## Homo sapiens HAPLN4, Hyaluronan and proteoglycan link protein 4

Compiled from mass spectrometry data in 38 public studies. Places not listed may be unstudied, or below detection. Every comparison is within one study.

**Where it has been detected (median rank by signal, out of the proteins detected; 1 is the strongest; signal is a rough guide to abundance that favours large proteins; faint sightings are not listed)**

* white matter  #1000 of 6900 (1 study)
* sensorimotor cortex  #780 of 3200 (1 study)
* occipital cortex  #940 of 3800 (1 study)
* parietal cortex  #980 of 3700 (1 study)
* motor cortex  #910 of 3000 (1 study)
* temporal lobe  #1100 of 3800 (1 study)
* frontal cortex  #1200 of 3500 (6 studies, 880 to 1900)
* cerebral cortex  #1500 of 5500 (5 studies, 1100 to 3100)
* entorhinal cortex  #1600 of 4800 (1 study)
* prefrontal cortex  #2100 of 8500 (1 study)
* substantia nigra  #1600 of 5000 (2 studies, 720 to 2600)
* CA1 region of hippocampus  #1800 of 5300 (1 study)
* Purkinje cells  #1500 of 3400 (1 study)
* brain  #1600 of 3800 (3 studies, 860 to 1900)
* cerebrospinal fluid  #1000 of 1500 (2 studies, 900 to 1100)
* hippocampus  #1900 of 5000 (2 studies, 760 to 3000)
* perirhinal cortex  #1900 of 4900 (1 study)
* cerebellum  #1700 of 3700 (5 studies, 1300 to 2000)
* brainstem  #1800 of 4000 (1 study)
* middle temporal gyrus  #1700 of 3200 (1 study)
* medulla oblongata  #1700 of 2900 (1 study)
* premotor cortex  #1900 of 3700 (1 study)
* temporal cortex  #2300 of 4800 (2 studies, 1900 to 2700)
* choroid plexus organoids  #3000 of 6300 (1 study)
* microglia  #3500 of 7200 (1 study)
* endometrium  #2600 of 4000 (1 study)
* pancreatic islets  #3800 of 6900 (1 study)

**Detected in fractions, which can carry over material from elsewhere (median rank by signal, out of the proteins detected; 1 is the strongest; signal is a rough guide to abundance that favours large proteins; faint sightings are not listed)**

* prefrontal cortex, small extracellular vesicles  #23 of 510 (1 study)
* angular gyrus, sarkosyl-insoluble fraction  #380 of 7500 (1 study)
* cerebral cortex, synaptoneurosomes  #1200 of 5400 (1 study)
* angular gyrus, Sarkosyl-soluble fraction  #1100 of 4000 (1 study)

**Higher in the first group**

* cerebrospinal fluid from human patients | subarachnoid hemorrhage vs control | 2× (n=4)
* human KOLF2.1J iPSCs differentiated into neurons in culture | day 3 of neuronal differentiation vs undifferentiated iPSCs | 400× (n=5)

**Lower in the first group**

* angular gyrus of human brain, sarkosyl-insoluble fraction | Alzheimer's disease vs age-matched controls | 1.8× (n=44)
* post-mortem middle temporal lobe grey matter from human donors | early-onset Alzheimer's disease vs age-matched cognitively unimpaired younger controls | 1.6× (n=11)

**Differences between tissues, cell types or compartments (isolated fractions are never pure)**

* extracellular vesicles isolated by density gradient from postmortem brain tissue of individuals with Alzheimer's disease | density fraction 4 (endo-lysosomal-enriched EVs) vs fraction 1 (plasma membrane-enriched EVs) | 2.1× higher (n=8)
* extracellular vesicles isolated by density gradient from postmortem brain tissue of individuals with Alzheimer's disease | density fraction 7 (mitochondria-enriched EVs) vs fraction 4 (endo-lysosomal-enriched EVs) | 2× lower (n=8)
* Homo sapiens prefrontal cortex | large EVs vs small EVs, both from non-demented controls | 65× lower (n=3, technical repeats)